Title: NOC3 (Nucleolar complex-associated protein 3), Arabidopsis thaliana [F4IDJ0]

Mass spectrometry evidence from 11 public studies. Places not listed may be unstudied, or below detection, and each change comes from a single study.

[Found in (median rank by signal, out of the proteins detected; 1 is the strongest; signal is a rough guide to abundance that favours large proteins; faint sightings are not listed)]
* mature pollen — rank 2500 of 3700 (1 study)
* root — rank 4000 of 7600 (3 studies, 3400 to 4500)
* shoot — rank 3600 of 5200 (2 studies, 3100 to 4000)
* whole plant — rank 4700 of 8400 (2 studies, 4100 to 5200)

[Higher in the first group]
* phosphate vs phosphate-starved, in Arabidopsis thaliana suspension cell cultures: 6.9-fold (n=4)
* phosphite vs phosphate-starved, in Arabidopsis thaliana suspension cell cultures: 2.8-fold (n=4)
* phosphate vs phosphite, in Arabidopsis thaliana suspension cell cultures: 2.4-fold (n=4)
* ciaf1-1 mutant vs wild type Col-0, in leaves of mature rosette of Arabidopsis thaliana: 1.3-fold (n=2)
* imbibed (48 h) vs freshly harvested seeds, polysomal fraction, in seeds of Arabidopsis thaliana accession Col-0: 4-fold (n=3)

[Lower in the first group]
* Cvi-0 vs Col-0, imbibed seeds, monosomal fraction, in seeds of Arabidopsis thaliana accession Cvi-0 vs seeds of Arabidopsis thaliana accession Col-0: 2.3-fold (n=3)
* nitrogen starvation vs control with nitrogen, in atg5 knockout, in Arabidopsis thaliana plants: quantified only in atg5 control (n=4)
* nitrogen starvation vs control with nitrogen, in atg7 knockout, in Arabidopsis thaliana plants: 5.9-fold (n=4)
* nitrogen starvation vs control with nitrogen, in atg8 nine-gene mutant, in Arabidopsis thaliana plants: quantified only in atg8 control (n=4)

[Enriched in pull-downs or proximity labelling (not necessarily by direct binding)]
* VRN1-FLAG line #24 IP vs IP in wild type without the transgene, in anti-FLAG immunoprecipitates from crosslinked nuclei of Arabidopsis thaliana seedlings: 11-fold (n=2)
* VRN1-FLAG line #37 IP vs IP in wild type without the transgene, in anti-FLAG immunoprecipitates from crosslinked nuclei of Arabidopsis thaliana seedlings: 24-fold (n=2)